**Sarkosyl-insoluble proteins from the angular gyrus of elderly human brains without Alzheimer's disease, second cohort [1-285 of 4002]**

This cohort consists of angular gyrus tissue from age-matched control donors, originally collected to study tau modifications in Alzheimer's disease. The tissue was fractionated with sarkosyl, and the detergent-insoluble pellet was analysed by label-free proteomics. In diseased brain this fraction concentrates aggregated proteins. In controls it contains a mixture of cytoskeletal, metabolic and extracellular-matrix proteins.

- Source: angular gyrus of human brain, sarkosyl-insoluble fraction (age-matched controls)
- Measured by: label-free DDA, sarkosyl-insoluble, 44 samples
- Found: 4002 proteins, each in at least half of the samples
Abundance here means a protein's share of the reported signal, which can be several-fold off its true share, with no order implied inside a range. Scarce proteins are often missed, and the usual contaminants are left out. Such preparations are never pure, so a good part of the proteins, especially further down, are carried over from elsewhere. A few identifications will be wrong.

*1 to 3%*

| gene | name | usual location |
| --- | --- | --- |
| DPYSL2 | Dihydropyrimidinase-related protein 2 | cytoplasm and cytosol |
| GAPDH | Glyceraldehyde-3-phosphate dehydrogenase | cytoplasm and cytosol |
| PKM | Pyruvate kinase PKM | cytoplasm and nucleus |

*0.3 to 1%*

| gene name | protein | usual location |
| --- | --- | --- |
| A2M | Alpha-2-macroglobulin | secreted |
| ALB | Albumin | secreted |
| ALDH7A1 | Alpha-aminoadipic semialdehyde dehydrogenase | cytoplasm and cytosol |
| ALDOA | Fructose-bisphosphate aldolase A | cytoplasm and myofibril |
| ALDOC | Fructose-bisphosphate aldolase C |  |
| ANXA6 | Annexin A6 | cytoplasm and melanosome |
| BASP1 | Brain acid soluble protein 1 | cell membrane and cell projection |
| C3 | Complement C3 | secreted and cell surface |
| CKMT1A | Creatine kinase U-type, mitochondrial | mitochondrion |
| CLTC | Clathrin heavy chain 1 | cytoplasmic vesicle membrane and membrane |
| CNTN1 | Contactin-1 | cell membrane |
| CRMP1 | Dihydropyrimidinase-related protein 1 | cytoplasm and cytoskeleton |
| DPYSL3 | Dihydropyrimidinase-related protein 3 | cytoplasm and cell projection |
| DPYSL5 | Dihydropyrimidinase-related protein 5 | cytoplasm |
| DYNC1H1 | Cytoplasmic dynein 1 heavy chain 1 | cytoplasm and cytoskeleton |
| ENO1 | Alpha-enolase | cytoplasm and cell membrane |
| ENO2 | Gamma-enolase | cytoplasm and cell membrane |
| FLNA | Filamin-A | cytoplasm and cell cortex |
| GFAP | Glial fibrillary acidic protein | cytoplasm |
| GLUD1 | Glutamate dehydrogenase 1, mitochondrial | mitochondrion and endoplasmic reticulum |
| GLUL | Glutamine synthetase | cytoplasm and cytosol |
| GPI | Glucose-6-phosphate isomerase | cytoplasm and secreted |
| HSPA8 | Heat shock cognate 71 kDa protein | cytoplasm and melanosome |
| LAP3 | Cytosol aminopeptidase | cytoplasm |
| LDHB | L-lactate dehydrogenase B chain | cytoplasm and mitochondrion |
| MAP1A | Microtubule-associated protein 1A | cytoplasm and cytoskeleton |
| MAP1B | Microtubule-associated protein 1B | cytoplasm and cytoskeleton |
| PGK1 | Phosphoglycerate kinase 1 | cytoplasm and cytosol |
| PLEC | Plectin | cytoplasm and cytoskeleton |
| PSMA1 | Proteasome subunit alpha type-1 | cytoplasm and nucleus |
| SPTAN1 | Spectrin alpha chain, non-erythrocytic 1 | cytoplasm and cytoskeleton |
| SPTBN1 | Spectrin beta chain, non-erythrocytic 1 | cytoplasm and cytoskeleton |
| TKT | Transketolase |  |
| TNR | Tenascin-R | secreted and extracellular space |
| TPI1 | Triosephosphate isomerase | cytoplasm |
| VCAN | Versican core protein | secreted and extracellular space |

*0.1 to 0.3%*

| symbol | description | usual location |
| --- | --- | --- |
| ABAT | 4-aminobutyrate aminotransferase, mitochondrial | mitochondrion |
| ACAA2 | 3-ketoacyl-CoA thiolase, mitochondrial | mitochondrion |
| ACADM | Medium-chain specific acyl-CoA dehydrogenase, mitochondrial | mitochondrion |
| ACADS | Short-chain specific acyl-CoA dehydrogenase, mitochondrial | mitochondrion |
| ACLY | ATP-citrate synthase | cytoplasm and cytosol |
| ACO1 | Cytoplasmic aconitate hydratase | cytoplasm and cytosol |
| ACO2 | Aconitate hydratase, mitochondrial | mitochondrion |
| ACOT7 | Cytosolic acyl coenzyme A thioester hydrolase | cytoplasm and cytosol |
| ACTN1 | Alpha-actinin-1 | cytoplasm and cytoskeleton |
| ACTN4 | Alpha-actinin-4 | nucleus and cytoplasm |
| ADD1 | Alpha-adducin | cytoplasm and cytoskeleton |
| AGL | Glycogen debranching enzyme | cytoplasm |
| AHCY | Adenosylhomocysteinase | cytoplasm and melanosome |
| AHNAK | Neuroblast differentiation-associated protein AHNAK | nucleus |
| ALDH1A1 | Aldehyde dehydrogenase 1A1 | cytoplasm and cytosol |
| ALDH1L1 | Cytosolic 10-formyltetrahydrofolate dehydrogenase | cytoplasm and cytosol |
| ALDH2 | Aldehyde dehydrogenase, mitochondrial | mitochondrion |
| ALDH4A1 | Delta-1-pyrroline-5-carboxylate dehydrogenase, mitochondrial | mitochondrion |
| ALDH5A1 | Succinate-semialdehyde dehydrogenase, mitochondrial | mitochondrion |
| ALDH6A1 | Methylmalonate-semialdehyde/malonate-semialdehyde dehydrogenase [acylating], mitochondrial | mitochondrion |
| ALDH9A1 | 4-trimethylaminobutyraldehyde dehydrogenase | cytoplasm and cytosol |
| ANK2 | Ankyrin-2 | cytoplasm and cytoskeleton |
| AP2A1 | AP-2 complex subunit alpha-1 | cell membrane and membrane |
| AP2M1 | AP-2 complex subunit mu | cell membrane and membrane |
| APEH | Acylamino-acid-releasing enzyme | cytoplasm |
| ATIC | Bifunctional purine biosynthesis protein ATIC | cytoplasm and cytosol |
| ATP1A1 | Sodium/potassium-transporting ATPase subunit alpha-1 | cell membrane and basolateral cell membrane |
| ATP6V0A1 | V-type proton ATPase 116 kDa subunit a 1 | cytoplasmic vesicle and clathrin-coated vesicle membrane |
| ATP6V1A | V-type proton ATPase catalytic subunit A | cytoplasm and cytosol |
| BCAN | Brevican core protein | secreted and extracellular space |
| BLMH | Bleomycin hydrolase | cytoplasm and cytoplasmic granule |
| CA1 | Carbonic anhydrase 1 | cytoplasm |
| CACNA2D1 | Voltage-dependent calcium channel subunit alpha-2/delta-1 | membrane and cell membrane |
| CALM1 | Calmodulin-1 | cytoplasm and cytoskeleton |
| CAND1 | Cullin-associated NEDD8-dissociated protein 1 | cytoplasm and nucleus |
| CAT | Catalase | peroxisome |
| CBR1 | Carbonyl reductase [NADPH] 1 | cytoplasm |
| CCT8 | T-complex protein 1 subunit theta | cytoplasm and cytoskeleton |
| CHL1 | Neural cell adhesion molecule L1-like protein | cell membrane and secreted |
| CKB | Creatine kinase B-type | cytoplasm and cytosol |
| CNDP2 | Cytosolic non-specific dipeptidase | cytoplasm |
| CNP | 2',3'-cyclic-nucleotide 3'-phosphodiesterase | membrane and melanosome |
| CNTNAP1 | Contactin-associated protein 1 | membrane and cell junction |
| COL6A3 | Collagen alpha-3(VI) chain | secreted and extracellular space |
| CS | Citrate synthase, mitochondrial | mitochondrion |
| DDAH1 | N(G),N(G)-dimethylarginine dimethylaminohydrolase 1 |  |
| DDB1 | DNA damage-binding protein 1 | cytoplasm and nucleus |
| DLAT | Dihydrolipoyllysine-residue acetyltransferase component of pyruvate dehydrogenase complex, mitochondrial | mitochondrion |
| DLD | Dihydrolipoyl dehydrogenase, mitochondrial | mitochondrion and nucleus |
| DPYSL4 | Dihydropyrimidinase-related protein 4 | cytoplasm |
| ECH1 | Delta(3,5)-Delta(2,4)-dienoyl-CoA isomerase, mitochondrial | mitochondrion and peroxisome |
| EEA1 | Early endosome antigen 1 | cytoplasm and early endosome membrane |
| EEF2 | Elongation factor 2 | cytoplasm and nucleus |
| EPB41L3 | Band 4.1-like protein 3 | cytoplasm and cytoskeleton |
| FASN | Fatty acid synthase | cytoplasm and melanosome |
| FCGBP | IgGFc-binding protein | secreted |
| FGA | Fibrinogen alpha chain | secreted |
| FGB | Fibrinogen beta chain | secreted |
| FGG | Fibrinogen gamma chain | secreted |
| FLNB | Filamin-B | cytoplasm and cell cortex |
| FN1 | Fibronectin | secreted and extracellular space |
| FSCN1 | Fascin | cytoplasm and cytosol |
| FTH1 | Ferritin heavy chain | cytoplasm and lysosome |
| FTL | Ferritin light chain | cytoplasmic vesicle and autophagosome |
| GAP43 | Neuromodulin | cell membrane and cell projection |
| GDA | Guanine deaminase |  |
| GDI1 | Rab GDP dissociation inhibitor alpha | cytoplasm and Golgi |
| GDI2 | Rab GDP dissociation inhibitor beta | cytoplasm and membrane |
| GNAO1 | Guanine nucleotide-binding protein G(o) subunit alpha | cell membrane and membrane |
| GOT1 | Aspartate aminotransferase, cytoplasmic | cytoplasm |
| GOT2 | Aspartate aminotransferase, mitochondrial | mitochondrion and cell membrane |
| GSN | Gelsolin | cytoplasm and cytoskeleton |
| GSS | Glutathione synthetase |  |
| GSTP1 | Glutathione S-transferase P | cytoplasm and mitochondrion |
| HAPLN1 | Hyaluronan and proteoglycan link protein 1 | secreted and extracellular space |
| HAPLN2 | Hyaluronan and proteoglycan link protein 2 | secreted and extracellular space |
| HBA1 | Hemoglobin subunit alpha |  |
| HBB | Hemoglobin subunit beta |  |
| HK1 | Hexokinase-1 | mitochondrion and cytoplasm |
| HP | Haptoglobin | secreted |
| HSP90AA1 | Heat shock protein HSP 90-alpha | nucleus and cytoplasm |
| HSPA1A | Heat shock 70 kDa protein 1A | cytoplasm and nucleus |
| HSPA2 | Heat shock-related 70 kDa protein 2 | cytoplasm and cytoskeleton |
| HSPA4 | Heat shock 70 kDa protein 4 | cytoplasm |
| HSPA5 | Endoplasmic reticulum chaperone BiP | endoplasmic reticulum and melanosome |
| HSPA9 | Stress-70 protein, mitochondrial | mitochondrion and nucleus |
| HSPH1 | Heat shock protein 105 kDa | cytoplasm |
| IGHM | Immunoglobulin heavy constant mu | secreted and cell membrane |
| IGKC | Immunoglobulin kappa constant | secreted and cell membrane |
| IGSF8 | Immunoglobulin superfamily member 8 | cell membrane |
| IVD | Isovaleryl-CoA dehydrogenase, mitochondrial | mitochondrion |
| LAMA2 | Laminin subunit alpha-2 | secreted and extracellular space |
| LAMB2 | Laminin subunit beta-2 | secreted and extracellular space |
| LDHA | L-lactate dehydrogenase A chain | cytoplasm |
| LGALS3BP | Galectin-3-binding protein | secreted and extracellular space |
| LRP1 | Prolow-density lipoprotein receptor-related protein 1 | cell membrane and membrane |
| LTA4H | Leukotriene A-4 hydrolase | cytoplasm |
| MAN2C1 | Alpha-mannosidase 2C1 | cytoplasm |
| MAP2 | Microtubule-associated protein 2 | cytoplasm and cytoskeleton |
| MAP6 | Microtubule-associated protein 6 | cytoplasm and cytoskeleton |
| MAPT | Microtubule-associated protein tau | cytoplasm and cytosol |
| MAT2A | S-adenosylmethionine synthase isoform type-2 |  |
| MBP | Myelin basic protein | myelin membrane and nucleus |
| MCCC2 | Methylcrotonoyl-CoA carboxylase beta chain, mitochondrial | mitochondrion |
| MDH1 | Malate dehydrogenase, cytoplasmic | cytoplasm and cytosol |
| MDH2 | Malate dehydrogenase, mitochondrial | mitochondrion |
| ME3 | NADP-dependent malic enzyme, mitochondrial | mitochondrion |
| MMS22L | Protein MMS22-like | nucleus and chromosome |
| MSN | Moesin | cell membrane and cytoplasm |
| MVP | Major vault protein | cytoplasm and nucleus |
| MYH9 | Myosin-9 | cytoplasm and cytoskeleton |
| NCAM1 | Neural cell adhesion molecule 1 | cell membrane and secreted |
| NCAN | Neurocan core protein | secreted |
| NCKAP1 | Nck-associated protein 1 | cell membrane and cell projection |
| NEFM | Neurofilament medium polypeptide | cytoplasm and cytoskeleton |
| NFASC | Neurofascin | cell membrane and cell junction |
| NPEPPS | Puromycin-sensitive aminopeptidase | cytoplasm and cytosol |
| NRCAM | Neuronal cell adhesion molecule | cell membrane and cell projection |
| OXCT1 | Succinyl-CoA:3-ketoacid coenzyme A transferase 1, mitochondrial | mitochondrion |
| OXR1 | Oxidation resistance protein 1 | mitochondrion |
| PACSIN1 | Protein kinase C and casein kinase substrate in neurons protein 1 | cytoplasm and cell projection |
| PAICS | Bifunctional phosphoribosylaminoimidazole carboxylase/phosphoribosylaminoimidazole succinocarboxamide synthetase |  |
| PARK7 | Parkinson disease protein 7 | cell membrane and cytoplasm |
| PCCA | Propionyl-CoA carboxylase alpha chain, mitochondrial | mitochondrion |
| PCCB | Propionyl-CoA carboxylase beta chain, mitochondrial | mitochondrion |
| PDHA1 | Pyruvate dehydrogenase E1 component subunit alpha, somatic form, mitochondrial | mitochondrion |
| PDHB | Pyruvate dehydrogenase E1 component subunit beta, mitochondrial | mitochondrion |
| PEBP1 | Phosphatidylethanolamine-binding protein 1 | cytoplasm |
| PFKM | ATP-dependent 6-phosphofructokinase, muscle type | cytoplasm |
| PGM1 | Phosphoglucomutase-1 | cytoplasm |
| PLCB1 | 1-phosphatidylinositol 4,5-bisphosphate phosphodiesterase beta-1 | nucleus and cytoplasm |
| PLIN4 | Perilipin-4 | cell membrane and cytoplasm |
| PPIA | Peptidyl-prolyl cis-trans isomerase A | cytoplasm and secreted |
| PRDX1 | Peroxiredoxin-1 | cytoplasm and melanosome |
| PREP | Prolyl endopeptidase | cytoplasm |
| PSAT1 | Phosphoserine aminotransferase |  |
| PSMA2 | Proteasome subunit alpha type-2 | cytoplasm and nucleus |
| PSMA3 | Proteasome subunit alpha type-3 | cytoplasm and nucleus |
| PSMA4 | Proteasome subunit alpha type-4 | cytoplasm and nucleus |
| PSMA5 | Proteasome subunit alpha type-5 | cytoplasm and nucleus |
| PSMA6 | Proteasome subunit alpha type-6 | cytoplasm and nucleus |
| PSMA7 | Proteasome subunit alpha type-7 | cytoplasm and nucleus |
| PSMB1 | Proteasome subunit beta type-1 | cytoplasm and nucleus |
| PSMB2 | Proteasome subunit beta type-2 | cytoplasm and nucleus |
| PSMB3 | Proteasome subunit beta type-3 | cytoplasm and nucleus |
| PSMB4 | Proteasome subunit beta type-4 | cytoplasm and nucleus |
| PSMB5 | Proteasome subunit beta type-5 | cytoplasm and nucleus |
| PTPRZ1 | Receptor-type tyrosine-protein phosphatase zeta | cell membrane and secreted |
| PYGB | Glycogen phosphorylase, brain form |  |
| PYGM | Glycogen phosphorylase, muscle form |  |
| QDPR | Dihydropteridine reductase |  |
| RAC1 | Ras-related C3 botulinum toxin substrate 1 | cell membrane and melanosome |
| RYR3 | Ryanodine receptor 3 | sarcoplasmic reticulum membrane |
| SCRN1 | Secernin-1 | cytoplasm |
| SELENBP1 | Methanethiol oxidase | nucleus and cytoplasm |
| SEPTIN2 | Septin-2 | cytoplasm and cytoskeleton |
| SEPTIN7 | Septin-7 | cytoplasm and chromosome |
| SNAP91 | Clathrin coat assembly protein AP180 | cell membrane and membrane |
| SNCA | Alpha-synuclein | cytoplasm and membrane |
| SOD2 | Superoxide dismutase [Mn], mitochondrial | mitochondrion |
| STIP1 | Stress-induced-phosphoprotein 1 | cytoplasm and nucleus |
| STXBP1 | Syntaxin-binding protein 1 | cytoplasm and cytosol |
| SYN1 | Synapsin-1 | synapse and Golgi |
| SYNJ1 | Synaptojanin-1 | cytoplasm and perinuclear region |
| TAGLN3 | Transgelin-3 |  |
| TALDO1 | Transaldolase | nucleus and cytoplasm |
| TF | Serotransferrin | secreted |
| TNC | Tenascin | secreted and extracellular space |
| UBA1 | Ubiquitin-like modifier-activating enzyme 1 | cytoplasm and mitochondrion |
| UCHL1 | Ubiquitin carboxyl-terminal hydrolase isozyme L1 | cytoplasm and endoplasmic reticulum |
| VCP | Transitional endoplasmic reticulum ATPase | cytoplasm and cytosol |
| VWF | von Willebrand factor | secreted and extracellular space |
| WDR1 | WD repeat-containing protein 1 | cytoplasm and cytoskeleton |
| XPNPEP1 | Xaa-Pro aminopeptidase 1 | cytoplasm and cytosol |
| YWHAE | 14-3-3 protein epsilon | nucleus and cytoplasm |
| YWHAG | 14-3-3 protein gamma | cytoplasm and cytosol |
| YWHAZ | 14-3-3 protein zeta/delta | cytoplasm and melanosome |

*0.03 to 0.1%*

| gene | name | usual location |
| --- | --- | --- |
| ACADVL | Very long-chain specific acyl-CoA dehydrogenase, mitochondrial | mitochondrion |
| ACAN | Aggrecan core protein | secreted and extracellular space |
| ACAT1 | Acetyl-CoA acetyltransferase, mitochondrial | mitochondrion |
| ACAT2 | Acetyl-CoA acetyltransferase, cytosolic | cytoplasm and cytosol |
| ADD2 | Beta-adducin | cytoplasm and cytoskeleton |
| ADH5 | Alcohol dehydrogenase class-3 | cytoplasm |
| ALAD | Delta-aminolevulinic acid dehydratase | cytoplasm and cytosol |
| ALDH1B1 | Aldehyde dehydrogenase X, mitochondrial | mitochondrion |
| ANXA7 | Annexin A7 |  |
| APOB | Apolipoprotein B-100 | cytoplasm and secreted |
| ATP1A3 | Sodium/potassium-transporting ATPase subunit alpha-3 | cell membrane |
| ATP5F1B | ATP synthase F(1) complex subunit beta, mitochondrial | mitochondrion |
| BIN1 | Myc box-dependent-interacting protein 1 | nucleus and cytoplasm |
| CAMK2A | Calcium/calmodulin-dependent protein kinase type II subunit alpha | synapse and postsynaptic density |
| CAPN1 | Calpain-1 catalytic subunit | cytoplasm and cell membrane |
| CLU | Clusterin | secreted and cytoplasm |
| CNTN2 | Contactin-2 | cell membrane |
| COL6A1 | Collagen alpha-1(VI) chain | secreted and extracellular space |
| CP | Ceruloplasmin | secreted |
| CRTAC1 | Cartilage acidic protein 1 | secreted and extracellular space |
| CTSD | Cathepsin D | lysosome and melanosome |
| DECR1 | 2,4-dienoyl-CoA reductase [(3E)-enoyl-CoA-producing], mitochondrial | mitochondrion |
| DIP2B | Disco-interacting protein 2 homolog B | cell projection and dendrite |
| DNAH8 | Dynein axonemal heavy chain 8 | cytoplasm and cytoskeleton |
| DPP6 | A-type potassium channel modulatory protein DPP6 | cell membrane |
| EEF1G | Elongation factor 1-gamma |  |
| ETFB | Electron transfer flavoprotein subunit beta | mitochondrion |
| F13A1 | Coagulation factor XIII A chain | cytoplasm and secreted |
| FABP3 | Fatty acid-binding protein, heart | cytoplasm |
| FBN1 | Fibrillin-1 | secreted and extracellular space |
| FH | Fumarate hydratase, mitochondrial | mitochondrion and cytoplasm |
| GARS1 | Glycine--tRNA ligase | cytoplasm and cell projection |
| GMPR2 | GMP reductase 2 |  |
| GNB1 | Guanine nucleotide-binding protein G(I)/G(S)/G(T) subunit beta-1 |  |
| GSTO1 | Glutathione S-transferase omega-1 | cytoplasm and cytosol |
| HEXB | Beta-hexosaminidase subunit beta | lysosome and cytoplasmic vesicle |
| HSPD1 | 60 kDa heat shock protein, mitochondrial | mitochondrion |
| IGHA1 | Immunoglobulin heavy constant alpha 1 | secreted and cell membrane |
| IMPA1 | Inositol monophosphatase 1 | cytoplasm |
| L1CAM | Neural cell adhesion molecule L1 | cell membrane and cell projection |
| LAMC1 | Laminin subunit gamma-1 | secreted and extracellular space |
| LSAMP | Limbic system-associated membrane protein | cell membrane |
| MAP4 | Microtubule-associated protein 4 | cytoplasm and cytoskeleton |
| MARCKS | Myristoylated alanine-rich C-kinase substrate | cell membrane and cytoplasm |
| ME1 | NADP-dependent malic enzyme | cytoplasm |
| MMUT | Methylmalonyl-CoA mutase, mitochondrial | mitochondrion and cytoplasm |
| MYO5A | Unconventional myosin-Va |  |
| NCAM2 | Neural cell adhesion molecule 2 | cell membrane |
| NEGR1 | Neuronal growth regulator 1 | cell membrane |
| PAFAH1B1 | Platelet-activating factor acetylhydrolase IB subunit beta | cytoplasm and cytoskeleton |
| PDCD6IP | Programmed cell death 6-interacting protein | cytoplasm and cytosol |
| PEPD | Xaa-Pro dipeptidase |  |
| PPP1R7 | Protein phosphatase 1 regulatory subunit 7 | nucleus |
| PRDX3 | Thioredoxin-dependent peroxide reductase, mitochondrial | mitochondrion and cytoplasm |
| PRDX6 | Peroxiredoxin-6 | cytoplasm and lysosome |
| PSMB8 | Proteasome subunit beta type-8 | cytoplasm and nucleus |
| RAB7A | Ras-related protein Rab-7a | cytoplasmic vesicle and phagosome membrane |
| SEPTIN11 | Septin-11 | cytoplasm and cytoskeleton |
| SEPTIN5 | Septin-5 | cytoplasm and cytoskeleton |
| SEPTIN8 | Septin-8 | cytoplasm and cytoskeleton |
| SERPINA1 | Alpha-1-antitrypsin | secreted and endoplasmic reticulum |
| SNAP25 | Synaptosomal-associated protein 25 | cytoplasm and perinuclear region |
| SNCB | Beta-synuclein | cytoplasm |
| SORD | Sorbitol dehydrogenase | mitochondrion and cell projection |
| SYN2 | Synapsin-2 | synapse |
| TAGLN | Transgelin | cytoplasm |
| UGP2 | UTP--glucose-1-phosphate uridylyltransferase | cytoplasm |
| VIM | Vimentin | cytoplasm and cytoskeleton |
| YWHAQ | 14-3-3 protein theta | cytoplasm |

The CRMP/DPYSL family (DPYSL2-5 and CRMP1) is prominent. These are microtubule-associated proteins, and CRMP2 is a known constituent of neurofibrillary tangles. Astrocytic GFAP and glutamine synthetase appear among the top proteins. Albumin, alpha-2-macroglobulin and complement C3 point to serum proteins trapped in the tissue.